## Mus musculus Mien1 – Migration and invasion enhancer 1

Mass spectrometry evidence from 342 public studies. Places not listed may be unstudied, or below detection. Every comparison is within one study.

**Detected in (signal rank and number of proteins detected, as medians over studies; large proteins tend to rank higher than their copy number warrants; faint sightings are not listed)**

- mini-oocytes; #370 of 6000 (1 study)
- midbrain; #520 of 5100 (1 study)
- mast cells; #620 of 6600 (1 study)
- urine; #270 of 530 (2 studies, 170 to 360)
- kidney tubules; #1100 of 6100 (2 studies, 1000 to 1200)
- astrocytes; #1200 of 6200 (1 study)
- cortex; #1100 of 4600 (2 studies, 700 to 1400)
- C2C12 cells; #1300 of 7200 (1 study)
- full-grown oocytes; #980 of 3800 (2 studies, 630 to 1300)
- right ventricle; #1100 of 4900 (3 studies, 980 to 3000)
- small intestine; #1400 of 6900 (1 study)
- renal proximal tubule cells; #760 of 2000 (1 study)
- left ventricle; #1200 of 4900 (4 studies, 920 to 2900)
- gonadal white adipocytes; #1500 of 7600 (1 study)
- pancreatic cancer cells; #1500 of 7100 (1 study)
- femur; #1500 of 6200 (1 study)
- spinal cord; #1500 of 5400 (2 studies, 1300 to 1600)
- peritoneal macrophages; #1700 of 6800 (1 study)
- brown adipose tissue; #1600 of 6000 (4 studies, 1000 to 4900)
- intestine; #1600 of 6000 (4 studies, 810 to 2900)
- spinal cord stem cell cultures; #1800 of 7700 (1 study)
- colon; #1800 of 7500 (5 studies, 1700 to 3000)
- splenic red pulp macrophages; #1700 of 6400 (1 study)
- jejunum; #1900 of 7600 (2 studies, 760 to 3100)
- adipose tissue; #1800 of 6500 (1 study)
- cerebellum; #1800 of 6300 (6 studies, 910 to 3600)
- microglia; #1800 of 6000 (7 studies, 1100 to 3000)
- thymus; #2100 of 7900 (2 studies, 1500 to 2800)
- testis; #1900 of 6600 (6 studies, 1100 to 3400)
- forearm bone; #1900 of 6400 (1 study)
- pelvis; #1900 of 6100 (1 study)
- cortical neurons; #1900 of 5800 (6 studies, 1300 to 4600)
- cardiac outflow tract; #2000 of 6200 (1 study)
- retina; #1900 of 5400 (4 studies, 1100 to 2600)
- peritoneal mast cells; #1700 of 4700 (1 study)
- neuroblastoma tumor; #2300 of 8200 (2 studies, 2100 to 2500)
- inhibitory forebrain neurons; #1600 of 3800 (1 study)
- blood basophils; #1600 of 3700 (1 study)
- blastocyst; #1700 of 4200 (1 study)
- spleen; #2400 of 8200 (6 studies, 2000 to 4700)
- nucleus accumbens; #2000 of 5400 (1 study)
- subcutaneous white adipose tissue; #2100 of 6100 (3 studies, 1800 to 3100)
- γδT17 cells; #2100 of 6100 (1 study)
- epididymal white adipose tissue; #2100 of 6200 (3 studies, 1800 to 2600)
- 8-cell embryo; #1300 of 2400 (1 study)
- skeletal muscle; #2000 of 5600 (4 studies, 1800 to 3900)
- cerebral cortex; #2200 of 6600 (9 studies, middle half 1800 to 2500)
- embryonic cerebral cortex; #2200 of 6200 (2 studies, 1300 to 3000)
- brain; #2100 of 5900 (26 studies, middle half 1800 to 2800)
- 4-cell embryo; #1200 of 2000 (1 study)
- cerebrospinal fluid; #1300 of 2200 (3 studies, 1200 to 1500)
- lung; #2600 of 8200 (6 studies, 1900 to 4100)
- saliva; #1500 of 2700 (1 study)
- N9 microglia; #2300 of 6300 (1 study)
- B16 cells; #2100 of 5600 (1 study)
- natural killer cells; #2000 of 4600 (2 studies, 1800 to 2100)
- liver; #2200 of 5700 (42 studies, middle half 1700 to 2700)
- T cells; #2300 of 6100 (3 studies, 1800 to 3000)
- prostate; #1600 of 3100 (2 studies, 1600 to 1700)
- dorsal root ganglion; #2800 of 8800 (2 studies, 2300 to 3200)
- reticulocytes; #1500 of 2700 (1 study)
- cardiomyocytes; #2300 of 5800 (2 studies, 2100 to 2400)
- kidney; #2300 of 5900 (16 studies, middle half 2000 to 3000)
- pancreatic islets; #2600 of 7200 (4 studies, 1400 to 5100)
- heart; #2000 of 4500 (18 studies, middle half 1700 to 2200)
- NSC-34 cells; #2400 of 6300 (1 study)
- Hoxb8-derived macrophages; #2200 of 5100 (2 studies, 2000 to 2400)
- hypothalamus; #2400 of 6300 (5 studies, 690 to 2900)
- BV-2 cells; #2600 of 7100 (2 studies, 2400 to 2700)
- pluripotent stem cells; #2600 of 7000 (1 study)
- sciatic nerve; #2500 of 6400 (5 studies, 1300 to 2800)
- alveolar macrophages; #2000 of 4000 (1 study)
- CD4+ T cells; #2600 of 7100 (6 studies, 950 to 4800)
- pancreatic epithelial cells; #2300 of 5400 (1 study)
- hepatoma cells; #3000 of 8600 (1 study)
- hippocampus; #2500 of 5800 (17 studies, middle half 1900 to 3100)
- ovary; #2900 of 7900 (1 study)
- embryo head; #2800 of 7400 (1 study)
- hematopoietic progenitor cells; #2700 of 6600 (1 study)
- neocortex; #2400 of 5100 (1 study)
- activated splenocytes; #2400 of 5000 (1 study)
- bEnd.3 cells; #2400 of 5300 (2 studies, 1700 to 3200)
- round spermatids; #2600 of 6100 (2 studies, 1500 to 3800)
- granulosa cells; #1900 of 3200 (1 study)
- cortical astrocytes; #2700 of 6500 (1 study)
- pancreatic cancer organoids; #2500 of 5100 (1 study)
- NIH-3T3 cells; #2800 of 6800 (3 studies, 2800 to 3100)
- peripheral nerve; #1900 of 2900 (1 study)
- thalamus; #3300 of 8800 (1 study)
- muscle; #2100 of 3500 (1 study)
- Hoxb8-derived neutrophils; #2200 of 3900 (1 study)
- heart infarct border zone; #1900 of 2900 (1 study)
- Hoxb8 progenitor cells; #2400 of 4800 (1 study)
- striatum; #2700 of 5700 (5 studies, 610 to 4900)
- peritoneal exudate cells; #2500 of 4700 (1 study)
- glomeruli; #3500 of 9700 (1 study)
- cultured hippocampal neurons; #2400 of 4400 (1 study)
- colon epithelial cells; #3100 of 7300 (2 studies, 3000 to 3200)
- Neuro-2a cells; #3100 of 7200 (2 studies, 2900 to 3300)
- lung neutrophils; #2400 of 4200 (1 study)
- pancreas; #3200 of 7400 (2 studies, 2000 to 4300)
- IMG microglial cells; #3200 of 7700 (2 studies, 3100 to 3400)
- paw skin; #3100 of 6900 (2 studies, 2500 to 3600)
- kidney glomerulus; #3500 of 8800 (1 study)
- lens; #2100 of 3000 (2 studies, 2000 to 2100)
- MutuDC cells; #3000 of 6400 (1 study)
- gonadal adipose tissue; #3100 of 6400 (1 study)
- oocytes; #2300 of 3700 (3 studies, 2200 to 2400)
- Hepa 1-6 cells; #3000 of 6100 (2 studies, 1000 to 5000)
- CGR8 cells; #3000 of 6000 (1 study)
- AML12 cells; #2900 of 5600 (2 studies, 2300 to 3500)
- embryonic fibroblasts; #3300 of 7300 (6 studies, 2800 to 5000)
- synovial fluid cells; #2200 of 3100 (1 study)
- bone marrow-derived macrophages; #3100 of 6300 (6 studies, 1100 to 4100)
- forebrain; #3400 of 7600 (1 study)
- calvaria; #2700 of 4600 (1 study)
- stomach; #3500 of 7700 (2 studies, 2800 to 4200)
- submandibular gland; #2400 of 3600 (1 study)
- activated B cells; #3500 of 7800 (2 studies, 3300 to 3700)
- T-cell blasts; #2600 of 4100 (1 study)
- prefrontal cortex; #3000 of 5700 (2 studies, 2400 to 3700)
- preosteoclasts; #3000 of 5600 (1 study)
- cortico-hippocampal neurons; #2500 of 3800 (1 study)
- soleus muscle; #2800 of 4600 (2 studies, 2500 to 3000)
- Ba/F3 cells; #3100 of 5700 (1 study)
- heart left ventricle; #2900 of 4600 (2 studies, 2800 to 2900)
- lung tumor; #3200 of 5500 (1 study)
- cortical cultures (Mus musculus with Human alphaherpesvirus 1); #2700 of 4100 (1 study)
- ML-1 cells; #3600 of 7000 (1 study)
- diaphragm; #3400 of 6100 (1 study)
- neural retina; #3200 of 5300 (1 study)
- embryonic stem cells; #3300 of 5700 (12 studies, middle half 3000 to 3900)
- right atrium; #3300 of 5500 (1 study)
- left atrium; #3300 of 5500 (1 study)
- muscle stem cells; #3700 of 6900 (1 study)
- hepatocytes; #3700 of 6600 (3 studies, 420 to 4000)
- CD8+ T cells; #3800 of 7100 (6 studies, 1900 to 5300)
- cortical cultures; #2900 of 4200 (1 study)
- immortalized macrophages; #3200 of 4900 (1 study)
- cytotoxic T cells; #3800 of 6600 (5 studies, 3300 to 4400)
- corpus callosum; #3300 of 5100 (2 studies, 2700 to 4000)
- intestinal epithelial cells; #4000 of 7300 (1 study)
- RAW264.7 cells; #3300 of 4900 (1 study)
- BMA3.1A7 cells; #3500 of 5500 (1 study)
- fibroblasts; #4300 of 7900 (1 study)
- large intestine; #4100 of 7300 (1 study)
- LLC cells; #3600 of 5500 (1 study)
- brain endothelial cells; #4200 of 7200 (1 study)
- colon epithelium (Mus musculus with Citrobacter rodentium); #4000 of 6300 (1 study)
- gastruloids; #3800 of 5500 (1 study)
- lung fibroblasts; #4500 of 7100 (1 study)
- B16-F10 cells; #4600 of 7400 (1 study)
- subcutaneous adipose tissue; #5000 of 8700 (1 study)
- cultured microglia; #4500 of 7000 (1 study)
- spinal cord macrophages; #5000 of 8400 (1 study)
- visceral adipose tissue; #5100 of 8700 (1 study)
- blood progenitor cells; #5200 of 8300 (1 study)
- spermatocytes; #4900 of 7000 (1 study)
- MIN6 cells; #5500 of 8300 (1 study)
- primary neurons; #5900 of 9200 (1 study)

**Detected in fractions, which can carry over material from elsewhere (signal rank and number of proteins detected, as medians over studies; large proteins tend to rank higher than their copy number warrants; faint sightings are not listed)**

- gonadal white adipocytes, culture medium; #780 of 6900 (1 study)
- brain microvessels, microvascular fragments; #1500 of 9100 (1 study)
- C2C12 cells, cytoplasm; #1500 of 6900 (1 study)
- hippocampus, cytosol; #2000 of 7800 (1 study)
- cerebral cortex, cytosol; #2200 of 8200 (1 study)

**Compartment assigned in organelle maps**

- cytosol; E14TG2a cells
- cytoplasm; liver

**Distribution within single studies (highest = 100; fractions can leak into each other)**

- BV-2 cells 100, microglia 52, cultured microglia 22
- brain 100, kidney 82, heart 79, liver 72, down to lung 21
- dorsal spinal cord 100, dorsal root ganglion 74, sciatic nerve 70, paw skin 38

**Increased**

- primary B cells from mouse lymph nodes; activated vs naive: 9x (n=3)
- B cells purified from lymph nodes of adult C57BL/6 mice; anti-CD40 (40 h) vs naive: 4.7x (n=3)
- B cells purified from lymph nodes of adult C57BL/6 mice; anti-CD40 + IL-4 (40 h) vs naive: 1.9x (n=3)
- B cells purified from lymph nodes of adult C57BL/6 mice; anti-IgM (40 h) vs naive: 4.2x (n=3)
- B cells purified from lymph nodes of adult C57BL/6 mice; anti-IgM + anti-CD40 (40 h) vs naive: 4.4x (n=3); this study has 2 more such comparisons
- kidney of C57BL/6J mice; 4 weeks vs 1 week of age: 1.7x (n=10)
- liver of C57BL/6J mice; 4 weeks vs 1 week of age: 1.5x (n=10)
- macrophages differentiated in culture from mouse Hoxb8 progenitors with M-CSF; poly(I:C) (10 µg/ml, 24 h) vs untrained: 1.7x (n=4)
- cultured primary mouse mast cells; IgE and IL-4 vs untreated: 1.5x (n=4)
- cultured primary mouse mast cells; IL-4 and IL-33 vs untreated: 1.5x (n=4)
- oocyte-like cells (mini-oocytes) induced in culture from mouse embryonic stem cells vs fully grown oocytes collected from ovaries of mice; 4F mini-oocytes (day 21) vs in vivo fully grown oocytes: 1.6x (n=3)
- tibialis anterior skeletal muscle of adult mice; p300/CBP double knockout (day 5) vs wild type: 1.4x (n=3)
- testis of 21-month-old male C57BL/6J mice; young plasma sEV injection vs PBS injection: 2.1x (n=4)

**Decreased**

- primary CD4+ T cells from mice transduced with an empty vector; CD3/CD28 activation for 24 h vs non-stimulated, empty vector: 2x (n=4)
- primary CD4+ T cells from mice transduced with an empty vector; CD3/CD28 activation for 48 h vs non-stimulated, empty vector: 3.3x (n=4)
- CD8+ T cells from wild-type mice; CD3/CD28 stimulation for 48 h vs not stimulated, Foxk1 knockout: 2.1x (n=4)
- EpCAM+ colonic epithelial cells sorted from distal colon of C57BL/6 mice; wild-type C. rodentium-attached cells (6 dpi) vs uninfected: 1.3x (n=3)
- EpCAM+ colonic epithelial cells sorted from distal colon of C57BL/6 mice; CRM12 C. rodentium-attached cells (6 dpi) vs uninfected: 1.3x (n=3)
- immortalized mouse embryonic fibroblasts; Clpp knockout plus Lonp1 knockdown vs control: quantified only in control (n=3)
- immortalized mouse embryonic fibroblasts; Lonp1 siRNA knockdown vs non-targeting siRNA, both in Clpp knockout cells: quantified only in CLPP KO (n=3)
- mouse E14Tg2a embryonic stem cells; serum/LIF steady state vs 2iL ground state: 2.4x (n=3)
- mouse E14Tg2a embryonic stem cells; 2iL to serum/LIF for 1 day vs 2iL: 1.6x (n=3)
- mouse E14Tg2a embryonic stem cells; 2iL to serum/LIF for 3 days vs 2iL: 1.5x (n=3)
- immortalized bone-marrow-derived macrophages from mice; transfected Kdo2-lipid A (1 ng/mL, 24 h) vs untreated: quantified only in Untreated (n=3)
- immortalized bone-marrow-derived macrophages from mice; Pam3CSK4 priming then transfected lipid IVa vs untreated: 2.8x (n=3)
- livers of adult female mice after 24 h fasting; hepatocyte Tsc1 knockout vs wild type: 1.3x (n=4)
- oocytes isolated from mouse ovaries; postnatal day 5 vs day 2: 2.7x (n=6)
- right ventricle of mice; Pkp2 conditional knockout vs control: 1.4x (n=5)

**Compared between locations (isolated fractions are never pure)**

- extracellular vesicles from mouse 4T1 breast cancer cells; MoVes vs small EVs: 4.1x higher (n=3)
- Mus musculus nuclear extract; kidney vs liver, ZT4: 4.8x higher (n=3)
- Mus musculus nuclear extract; kidney vs liver, ZT7: 3.2x higher (n=3)
- Mus musculus; sorted mast cells vs total peritoneal exudate cells: 2.1x higher (n=6)
- Mus musculus; pDC vs cDC2: quantified only in pDC (n=4)
- Mus musculus T-cell blasts; exosomes vs parental cell lysate: 3.2x higher (n=3)